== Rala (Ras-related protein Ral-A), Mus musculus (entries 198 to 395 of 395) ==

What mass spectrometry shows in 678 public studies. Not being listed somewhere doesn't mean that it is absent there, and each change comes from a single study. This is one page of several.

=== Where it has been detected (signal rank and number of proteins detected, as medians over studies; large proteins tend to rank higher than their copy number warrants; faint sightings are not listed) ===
lung neutrophils; #1800 of 4000 (2 studies, 1400 to 2200)
fibroblasts; #2300 of 6400 (2 studies, 1500 to 3100)
intestine; #2200 of 6000 (4 studies, 1100 to 4300)
J774A.1 cells; #2200 of 5900 (1 study)
sperm; #1900 of 4200 (3 studies, 750 to 2800)
skin; #1500 of 2600 (4 studies, 960 to 3700)
cortical astrocytes; #2500 of 6500 (1 study)
back skin; #1800 of 3600 (1 study)
abscess interface (Mus musculus with Staphylococcus aureus); #1400 of 2200 (1 study)
preosteoclasts; #2300 of 5600 (1 study)
B16 cells; #2300 of 5600 (1 study)
CD8+ T cells; #2600 of 6900 (9 studies, middle half 2300 to 3100)
CD4+ T cells; #2600 of 7100 (6 studies, 2000 to 4300)
soleus muscle; #2100 of 4200 (5 studies, 1500 to 2500)
naive CD8+ T cells; #2200 of 4700 (2 studies, 2100 to 2200)
neocortex; #2300 of 5100 (1 study)
KPK cells; #1900 of 3700 (1 study)
round spermatids; #2500 of 6100 (2 studies, 2400 to 2600)
olfactory bulb; #2000 of 3600 (3 studies, 1000 to 2600)
blood basophils; #2000 of 3700 (1 study)
dentate gyrus granule cell layer; #2000 of 3700 (1 study)
hepatocytes; #2400 of 5300 (4 studies, 1800 to 3200)
MPC3 cells; #1700 of 2500 (1 study)
bone marrow-derived dendritic cells (Mus musculus with Murine coronavirus); #1700 of 2600 (1 study)
cortical GFP-negative cells; #2100 of 3900 (2 studies, 1900 to 2300)
left atrium; #2500 of 5500 (1 study)
embryo head; #2900 of 7400 (1 study)
T cells; #2800 of 6800 (2 studies, 2100 to 3600)
LLC cells; #2500 of 5500 (1 study)
embryo; #2500 of 5400 (2 studies, 2100 to 3000)
NIH-3T3 cells; #2500 of 5300 (6 studies, 1700 to 3100)
MIN6 cells; #2600 of 5600 (2 studies, 1600 to 3700)
posterior presomitic mesoderm; #3000 of 7400 (1 study)
CGR8 cells; #2700 of 6000 (1 study)
bone marrow pro/pre-B cells; #2300 of 4200 (1 study)
cytotoxic T cells; #2900 of 6600 (5 studies, 2500 to 3000)
retinal progenitor cells; #2500 of 4700 (1 study)
forepaw; #2100 of 3500 (1 study)
right atrium; #2700 of 5500 (1 study)
LM3 cells; #2800 of 5800 (1 study)
immortalized bone marrow-derived macrophages; #2600 of 4900 (2 studies, 2400 to 2700)
B cells; #2800 of 6000 (1 study)
bone marrow; #3200 of 7600 (2 studies, 1900 to 4500)
activated splenocytes; #2600 of 5000 (1 study)
peritoneal exudate cells; #2600 of 4700 (1 study)
blood myeloid cells; #2900 of 6000 (1 study)
marginal zone B cells; #2600 of 4900 (1 study)
splenic marginal zone B cells; #2700 of 4900 (1 study)
anterior presomitic mesoderm; #3300 of 7500 (1 study)
head; #2900 of 5800 (1 study)
liver endothelial cells; #2500 of 4100 (1 study)
activated B cells; #3400 of 7800 (2 studies, 3000 to 3800)
MH22a cells; #3100 of 6300 (1 study)
spleen B cells; #3000 of 5900 (2 studies, 2700 to 3300)
somites; #3500 of 7500 (1 study)
Th2 cells; #3400 of 7100 (1 study)
E0771 cells; #3200 of 6000 (1 study)
T-cell blasts; #2600 of 4100 (1 study)
Th17 cells; #2800 of 4600 (2 studies, 2000 to 3500)
iKras PDAC cells; #3000 of 5100 (1 study)
lung fibroblasts; #3500 of 7100 (1 study)
immortalized macrophages; #3000 of 4900 (1 study)
kidney medullary cells; #2800 of 4200 (1 study)
proximal colon; #3400 of 5900 (1 study)
mast cells; #3600 of 6600 (1 study)
gastruloids; #3300 of 5000 (1 study)
distal colon; #3600 of 6000 (1 study)
peritoneal mast cells; #3200 of 4700 (1 study)
ovary; #3900 of 6900 (2 studies, 3100 to 4600)
hippocampal graft (Homo sapiens with Mus musculus); #4200 of 7600 (1 study)
ileum; #3800 of 6100 (1 study)
AML cells; #3700 of 5600 (1 study)
femur; #4000 of 6200 (1 study)
Ba/F3 cells; #4000 of 5700 (1 study)
pelvis; #4100 of 6100 (1 study)
NSC-34 cells; #4200 of 6300 (1 study)
bone marrow inflammatory monocytes; #4400 of 6700 (1 study)
mammary xenograft tumor (Homo sapiens with Mus musculus); #5200 of 8100 (1 study)
lymph node T cells; #4900 of 7000 (1 study)

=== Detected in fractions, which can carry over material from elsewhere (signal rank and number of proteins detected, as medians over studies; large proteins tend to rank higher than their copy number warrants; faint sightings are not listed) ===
brain and spinal cord, myelin; #93 of 4400 (1 study)
sciatic nerve, myelin; #61 of 1000 (1 study)
striatum, synaptosomes; #260 of 7800 (1 study)
bone marrow-derived macrophages, phagosomes; #150 of 2100 (1 study)
hippocampus, synaptic membranes; #210 of 2900 (1 study)
spinal cord, insoluble fraction; #270 of 3800 (1 study)
brain endothelial cells, extracellular vesicles; #320 of 4900 (1 study)
prefrontal cortex, synaptic membranes; #270 of 3100 (1 study)
brain, myelin; #140 of 840 (4 studies, 60 to 290)
brain microvessels, microvascular fragments; #470 of 9100 (1 study)
cortical neurons, membranes; #230 of 1900 (1 study)
splenic dendritic cells, plasma membrane; #210 of 1400 (1 study)
hippocampus, P2 membrane fraction; #320 of 2900 (1 study)
forebrain, integral membranes; #260 of 1900 (1 study)
cerebellum, synaptic membranes; #340 of 3000 (1 study)
cortical neuron neurites, neurites; #420 of 4500 (1 study)
hippocampus, synaptosomes; #440 of 4800 (5 studies, 420 to 1300)
frontal cortex, synaptosomes; #360 of 3000 (1 study)
E0771 LM2 cells, plasma membrane; #380 of 3300 (1 study)
striatum, synaptic membranes; #340 of 2700 (2 studies, 300 to 390)
B16-F10 cells, extracellular vesicles; #240 of 1300 (1 study)
T-cell blasts, T-cell immunological synaptosomes; #390 of 3300 (1 study)
C2C12 cells, nucleus; #550 of 5800 (1 study)
MC3T3-E1 cells, matrix vesicles; #300 of 1600 (1 study)
brain, synaptic vesicles; #420 of 3100 (1 study)
brown adipose tissue, mitochondria; #500 of 4300 (1 study)
cortical neurons, axons; #260 of 1100 (1 study)
hippocampus, cytosol; #670 of 7800 (1 study)
lung, integral membranes; #360 of 2200 (1 study)
lung, nuclear extract; #720 of 7400 (1 study)
T-cell blasts, exosomes; #480 of 3100 (1 study)
synaptosomes; #410 of 2300 (2 studies, 340 to 490)
brain, extracellular vesicles; #470 of 2900 (2 studies, 360 to 590)
cortical neuron soma, soma; #680 of 5800 (1 study)
cerebral cortex, cytosol; #820 of 8200 (1 study)
cerebral cortex, synaptoneurosomes; #670 of 5500 (2 studies, 410 to 920)
inferior colliculus, synaptosome-enriched P2 fraction; #620 of 4700 (1 study)
cerebral cortex, synaptic membranes; #330 of 1100 (1 study)
kidney, integral membranes; #440 of 1700 (1 study)
cerebral cortex, synaptosomes; #870 of 6400 (2 studies, 430 to 1300)
RAW264.7 cells, phagosomes; #580 of 2800 (1 study)
cytotoxic T cells, extracellular vesicles; #430 of 1500 (1 study)
striatum synaptosomes, synaptosomes; #560 of 2500 (1 study)
neocortex, polysomes; #490 of 2000 (1 study)
urinary bladder, integral membranes; #490 of 1800 (1 study)
retina, membranes; #750 of 4200 (1 study)
C2C12 cells, cytoplasm; #1000 of 6900 (1 study)
hippocampus, autophagic vesicles; #520 of 1800 (1 study)
hippocampus, FACS-sorted mossy fiber synaptosomes; #610 of 2400 (1 study)
brain, mitochondria; #640 of 2700 (2 studies, 590 to 700)
bone marrow-derived dendritic cells, phagosomes; #600 of 2300 (1 study)
lung, extracellular vesicles; #660 of 2600 (1 study)
heart, membranes; #800 of 3800 (2 studies, 470 to 1100)
kidney, nuclear extract; #1200 of 7200 (1 study)
retina outer nuclear layer, outer nuclear layer; #820 of 3200 (1 study)
brain, membranes; #920 of 3900 (3 studies, 310 to 1000)
mesothelial cells, membranes; #1200 of 6000 (1 study)
heart left ventricle, soluble fraction; #1300 of 5500 (1 study)
small intestinal epithelial cells, membranes; #1500 of 6400 (1 study)
pluripotent stem cells, chromatin; #1500 of 5600 (1 study)
bone marrow, membranes; #2300 of 8500 (1 study)

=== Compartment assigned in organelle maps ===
plasma membrane; cortical neurons, primary neurons, liver, E14TG2a cells

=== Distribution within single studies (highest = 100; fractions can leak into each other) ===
brain 100, kidney 48, liver 40
lung 100, kidney 24, thymus 17, spleen 10
cultured microglia 100, microglia 52, BV-2 cells 12
brain 100, kidney 50, liver 27
small intestine 100, brain 50, lung 44, subcutaneous white adipose tissue 21, down to liver 5

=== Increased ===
high-fat diet vs normal chow diet — aorta arch of adult male Ldlr-/- mice — quantified only in High-fat diet (n=5)
GATA-2 -77 enhancer mutant vs wild type — FACS-sorted blood progenitor cells from mice — 1.6× (n=3)
24 h starvation vs untreated — cultured Kras-driven mouse cancer cells (PMXS vector control line) — 1.3× (n=3)
CHIR99021 only (PD0325901 withdrawn) for 1 day vs 2iL — mouse E14Tg2a embryonic stem cells — 1.7× (n=3)
CHIR99021 only (PD0325901 withdrawn) for 3 days vs 2iL — mouse E14Tg2a embryonic stem cells — 1.9× (n=3)
PD0325901 only (CHIR99021 withdrawn) for 3 days vs 2iL — mouse E14Tg2a embryonic stem cells — 1.6× (n=3)
high-fat diet-induced obesity vs chow-fed control — inguinal white adipose tissue of adult male C57BL/6J mice — quantified only in high-fat diet (n=5)
4 weeks vs 1 week of age — kidney of C57BL/6J mice — 1.5× (n=10)
poly(I:C) (10 µg/ml, 24 h) vs untrained — macrophages differentiated in culture from mouse Hoxb8 progenitors with M-CSF — 1.5× (n=4)
osmotic stress (sucrose 450 mosm/L, 24 h) vs control medium, both mock transfected — mouse embryonic fibroblast (MEF) cells — 1.6× (n=5)
E17 vs E15.5 — polysome fraction from neocortex of CD-1 mice — 1.9× (n=3)
postnatal day 15 vs day 10 — oocytes isolated from mouse ovaries — 2.4× (n=6)
24 h 2D culture of primary hepatocytes vs whole liver — primary hepatocytes isolated from liver of adult male C57BL/6NTac mice and 2D-cultured vs liver of adult male C57BL/6NTac mice — 2.7× (n=8)
old vs young — back skin of mice — 1.4× (n=4)
zygotene vs leptotene spermatocytes — sorted male germ cells from mouse testis — 2.9× (n=3)
4 weeks vs 1 week of age — spleen of C57BL/6J mice — 1.6× (n=10)
HDAC1 knockout vs wild type, under classical Th2 polarisation — in vitro polarised CD4+ T cells from spleen and lymph nodes of mice — 1.4× (n=4)

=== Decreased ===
Compound 27 Elovl1 inhibitor (7 days) vs vehicle — membrane fraction of bone marrow cells from INR leukemic mice co-cultured with bone marrow endothelial cells — 1.9× (n=3)
CD3/CD28 stimulation for 48 h vs not stimulated, Foxk1 knockout — CD8+ T cells from wild-type mice — 1.6× (n=4)
wild-type C. rodentium-attached cells (6 dpi) vs uninfected — EpCAM+ colonic epithelial cells sorted from distal colon of C57BL/6 mice — 1.3× (n=3)
day 3 vs day 0 of reprogramming, wild-type — mouse embryonic fibroblasts and early iPSC colonies during reprogramming with Yamanaka factors — 1.5× (n=3)
day 3 vs day 0 of reprogramming, CYLD-deficient — mouse embryonic fibroblasts and early iPSC colonies during reprogramming with Yamanaka factors — 2× (n=3)
4 weeks high-fat diet then 4 weeks chow vs 8 weeks regular chow — epididymal visceral white adipose tissue of mice — 2.3× (n=5)
unilateral ureteral obstruction vs sham operation — kidney of adult mice — 1.6× (n=5)
IMT vs vehicle, both on a chow diet — ultrapure mitochondria isolated from liver of adult male C57BL/6N mice on a chow diet — 2.2× (n=3)
bleomycin vs saline, in Vcan heterozygous mice — lung tissue of mice — 2× (n=3)
Ndufs4 knockout vs non-targeting control — allograft tumors of mouse melanoma cells grown in C57BL/6 mice — 1.4× (n=4)
APP NL-G-F knock-in vs wild type, 12 months old — CD11b-positive microglia isolated from cerebrum of mice — 2.1× (n=3)
24 h activation with anti-CD3/CD28 vs resting, young mice — naive CD4+ T cells purified from spleens of mice — 1.9× (n=3)
round spermatids vs late diplotene spermatocytes — sorted male germ cells from mouse testis — 1.6× (n=3)

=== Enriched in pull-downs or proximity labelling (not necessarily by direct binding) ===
FAM134B1/FAM134B2 complex pull-down vs uninduced control — BiCAP GFP-trap pull-downs of FAM134B1-Venus fragment complexes from C2C12 myotubes — 3× (n=4)
APEX2 labeling vs APEX2-negative control — streptavidin pull-downs from medial forebrain bundle of adult mice with APEX2 expressed in dopaminergic neurons — 4.1× (n=4)
APEX2 labeling vs APEX2-negative control — streptavidin pull-downs from ventral midbrain of adult mice with APEX2 expressed in dopaminergic neurons — 4.3× (n=4)

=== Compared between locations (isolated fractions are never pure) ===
isolated brain endothelial cells vs full brain tissue — Mus musculus — 1.9× lower (n=4)
kidney vs brain — Mus musculus — 2.1× lower (n=2)
kidney vs brain — Mus musculus — 2× lower (n=2)
kidney vs liver, ZT4 — Mus musculus nuclear extract — 4.3× higher (n=3)
kidney vs liver, ZT7 — Mus musculus nuclear extract — 3.3× higher (n=3)
kidney vs liver, ZT10 — Mus musculus nuclear extract — 2.4× higher (n=3)
liver vs brain — Mus musculus — 2.5× lower (n=2)
liver vs brain — Mus musculus — 3.8× lower (n=2)
lung vs kidney — Mus musculus — 3.6× higher (n=3)
lung vs liver, ZT7 — Mus musculus nuclear extract — 8.3× higher (n=3)
lung vs liver, ZT10 — Mus musculus nuclear extract — 5.6× higher (n=3)
nucleus vs cytosol — mouse neural stem cells — 1.9× higher (n=4)
pDC vs cDC1 — Mus musculus — 2.6× lower (n=4)
right atrium vs right ventricle — heart tissue of mice — 1.6× lower (n=3)
TIS vs parental cell lysate — Mus musculus T-cell blasts — 42× higher (n=3)
exosomes vs parental cell lysate — Mus musculus T-cell blasts — 51× higher (n=3)
TIS vs parental cell lysate — Mus musculus T-cell blasts — 41× higher (n=3)
exosomes vs parental cell lysate — Mus musculus T-cell blasts — 40× higher (n=3)
thymus vs spleen — Mus musculus — 1.5× higher (n=3)